# Mus musculus Bcl7a (B-cell CLL/lymphoma 7 protein family member A) [Q9CXE2]

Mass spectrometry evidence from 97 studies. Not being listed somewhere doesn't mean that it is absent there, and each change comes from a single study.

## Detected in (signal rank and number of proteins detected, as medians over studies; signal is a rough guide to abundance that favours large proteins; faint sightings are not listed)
  spinal cord stem cell cultures; rank 1200 of 7700 (1 study)
  inhibitory forebrain neurons; rank 930 of 3800 (1 study)
  forebrain excitatory neurons; rank 1100 of 4700 (1 study)
  bone marrow pro/pre-B cells; rank 1200 of 4200 (1 study)
  pancreatic cancer cells; rank 1900 of 7100 (1 study)
  neocortex; rank 1700 of 5100 (1 study)
  cerebellum; rank 1800 of 5700 (4 studies, 1600 to 3100)
  cortical neurons; rank 2000 of 6500 (4 studies, 1600 to 3800)
  small cell lung cancer cells; rank 2000 of 5700 (1 study)
  anterior presomitic mesoderm; rank 2500 of 7500 (1 study)
  posterior presomitic mesoderm; rank 2500 of 7400 (1 study)
  somites; rank 2700 of 7500 (1 study)
  Hoxb8-FL cells; rank 1700 of 2600 (1 study)
  retina; rank 2500 of 6100 (2 studies, 2300 to 2800)
  prefrontal cortex; rank 2600 of 6400 (1 study)
  hematopoietic progenitor cells; rank 2700 of 6600 (1 study)
  preMegE bone marrow progenitors; rank 2200 of 4200 (1 study)
  dentate gyrus granule cell layer; rank 2100 of 3700 (1 study)
  spleen; rank 3100 of 7800 (4 studies, 2100 to 4800)
  neuroblastoma tumor; rank 3200 of 8200 (2 studies, 1500 to 4900)
  hippocampus; rank 2900 of 6500 (7 studies, 1900 to 4600)
  pluripotent stem cells; rank 3000 of 7000 (1 study)
  thymus; rank 3200 of 7800 (3 studies, 2200 to 3600)
  ovary; rank 3300 of 7900 (1 study)
  blood progenitor cells; rank 3500 of 8300 (1 study)
  cortex; rank 3100 of 6700 (1 study)
  muscle stem cells; rank 3200 of 6900 (1 study)
  mast cells; rank 3200 of 6600 (1 study)
  embryo head; rank 3400 of 7400 (1 study)
  Hoxb8 progenitor cells; rank 2800 of 4800 (1 study)
  preCFU-E bone marrow progenitors; rank 2800 of 4400 (1 study)
  CGR8 cells; rank 3300 of 6000 (1 study)
  spleen B cells; rank 3300 of 5900 (2 studies, 2800 to 3800)
  naive CD4+ T cells; rank 2600 of 3800 (1 study)
  Th17 cells; rank 3300 of 6000 (1 study)
  neural retina; rank 3200 of 5300 (1 study)
  activated CD4+ T cells; rank 3100 of 4800 (1 study)
  kidney; rank 4100 of 8200 (3 studies, 590 to 6100)
  B cells; rank 3300 of 5200 (2 studies, 2000 to 4600)
  pancreas; rank 4000 of 7400 (2 studies, 3900 to 4200)
  cerebral cortex; rank 4100 of 7700 (2 studies, 3000 to 5300)
  head; rank 3600 of 5800 (1 study)
  hepatoma cells; rank 4400 of 8600 (1 study)
  CD4+ T cells; rank 4300 of 7100 (1 study)
  brain; rank 4500 of 7700 (8 studies, middle half 3600 to 5300)
  cardiac outflow tract; rank 4200 of 6200 (1 study)
  IMG microglial cells; rank 4800 of 7800 (2 studies, 3900 to 5700)
  ML-1 cells; rank 4600 of 7100 (1 study)
  striatum; rank 4700 of 7200 (2 studies, 4000 to 5400)
  T cells; rank 4600 of 6800 (2 studies, 4200 to 4900)
  kidney tubules; rank 4600 of 6600 (1 study)
  lymph node T cells; rank 4800 of 7000 (1 study)
  hippocampal neurons; rank 5100 of 8000 (1 study)
  kidney glomerulus; rank 5500 of 8800 (1 study)
  embryonic fibroblasts; rank 5600 of 8300 (2 studies, 5200 to 6000)
  thalamus; rank 6100 of 8800 (1 study)

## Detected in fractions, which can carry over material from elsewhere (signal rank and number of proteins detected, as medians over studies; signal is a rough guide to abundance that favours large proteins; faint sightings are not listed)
  brain, pericentric heterochromatin; rank 470 of 2800 (1 study)
  brain, nucleus; rank 530 of 3100 (1 study)
  forebrain excitatory neurons, nucleus; rank 460 of 2100 (1 study)
  pluripotent stem cells, chromatin; rank 1600 of 5600 (1 study)

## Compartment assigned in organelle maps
  nucleus, including nuclear pore complex; cortical neurons
  nuclear pore complex/nuclear; primary neurons

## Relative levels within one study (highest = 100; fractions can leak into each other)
  fractions of neural stem cells: nucleus 100, whole 23, cytosol 12

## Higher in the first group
  8-cell embryo vs 4-cell embryo, in mouse oocytes and preimplantation embryos: quantified only in 8-cell (n=3)
  TLR9 ligand added vs none, in wild-type B cells stimulated with anti-IgM and anti-CD40, in splenic CD23+ B cells from mice, purified and stimulated in vitro: 1.8x (n=4)
  TLR9 ligand added vs none, in Rock1 knockout B cells stimulated with anti-IgM and anti-CD40, in splenic CD23+ B cells from mice, purified and stimulated in vitro: 1.6x (n=4)
  120 h vs 0 h, in mouse embryonic stem cell-derived gastruloids: quantified only in 120 h (n=3)
  96 h vs 0 h, in mouse embryonic stem cell-derived gastruloids: quantified only in 96 h (n=3)
  tirapazamine-resistant subline (kept in 5 µM tirapazamine) vs parental line, in mouse MH22a hepatoma cells: 1.4x (n=3)

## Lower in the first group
  Compound 27 Elovl1 inhibitor (7 days) vs vehicle, in membrane fraction of bone marrow cells from INR leukemic mice co-cultured with bone marrow endothelial cells: quantified only in 7 d vehicle (n=3)
  leukemia with heterozygous mutant IL7R vs control pro/pre-B cells, in sorted CD45-intermediate B220-intermediate IgM-negative pro- and pre-B cell precursors from bone marrow of mice: 2x (n=3)
  leukemia with homozygous mutant IL7R vs control pro/pre-B cells, in sorted CD45-intermediate B220-intermediate IgM-negative pro- and pre-B cell precursors from bone marrow of mice: 1.8x (n=3)
  4 weeks vs 1 week of age, in brain of C57BL/6J mice: 1.7x (n=9)
  CD3/CD28 stimulation for 48 h vs not stimulated, Foxk1 knockout, in CD8+ T cells from wild-type mice: 1.8x (n=4)
  day 3 vs day 0 of reprogramming, wild-type, in mouse embryonic fibroblasts and early iPSC colonies during reprogramming with Yamanaka factors: 3.9x (n=3)
  Ctu1 knockout vs control, both with 50 nM rapamycin, in mouse EPP2 pancreatic cancer cells with doxycycline-induced Cas9: 1.9x (n=5)
  Elp3 knockout vs control, both with 50 nM rapamycin, in mouse EPP2 pancreatic cancer cells with doxycycline-induced Cas9: 2.7x (n=5)
  50 nM rapamycin (40 h) vs DMSO in Elp3 knockout cells, in mouse EPP2 pancreatic cancer cells with doxycycline-induced Cas9: 2x (n=5)
  day 4 neutrophils vs day 0 progenitors, control cells, in neutrophils differentiated from mouse Hoxb8 cells for 4 days vs mouse Hoxb8 cell-derived progenitors, before differentiation: quantified only in d0 control (n=3)
  LPS (24 h) vs untreated, in wild type cells, in immortalized adult-derived mouse microglial (IMG) cells: 2x (n=3)
  IgE and IL-33 vs untreated, in cultured primary mouse mast cells: 1.7x (n=4)
  IL-4 and IL-33 vs untreated, in cultured primary mouse mast cells: 1.9x (n=4)
  IgE, IL-4 and IL-33 vs untreated, in cultured primary mouse mast cells: 2.3x (n=4)
  postnatal day 15 vs day 10, in oocytes isolated from mouse ovaries: 3.2x (n=6)
  HDAC1 knockout vs wild type, under classical Th2 polarisation, in in vitro polarised CD4+ T cells from spleen and lymph nodes of mice: 1.5x (n=4)

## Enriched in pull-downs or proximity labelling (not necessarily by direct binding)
  MECP2 BioID pull-down vs luciferase BioID control, in BioID streptavidin pull-downs from cultured mouse cortical neurons: 3.2x (n=3)
  anti-ARID1A pull-down vs rabbit IgG control, in anti-ARID1A pull-downs from mouse embryonic stem cells vs anti-rabbit IgG pull-downs from mouse embryonic stem cells: quantified only in ARID1A IP (n=3)

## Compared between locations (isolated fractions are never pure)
  kidney vs liver, ZT4, in Mus musculus nuclear extract: 3.2x higher (n=3)
  kidney vs liver, ZT7, in Mus musculus nuclear extract: 3x higher (n=3)
  nucleus vs whole cell input, in mouse neural stem cells: 4.3x higher (n=4)
  nucleus vs cytosol, in mouse neural stem cells: 8.1x higher (n=4)

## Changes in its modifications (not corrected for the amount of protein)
  S110 phosphorylation (Q9CXE2): TNF vs untreated, both unstimulated, in mouse 3T3-L1 adipocytes differentiated in culture: 6.1x lower (n=4)
  S114 phosphorylation (Q9CXE2): HBSS starvation (1 h) vs fed DMEM, in ULK1-re-expressing cells, in ULK1/ULK2 double knockout mouse embryonic fibroblasts: 1.7x lower (n=5)
  S207 phosphorylation (Q9CXE2): etoposide (0.5 µM, 4 h) vs untreated, in mouse embryonic stem cells grown in SILAC medium: 7.1x higher (n=2)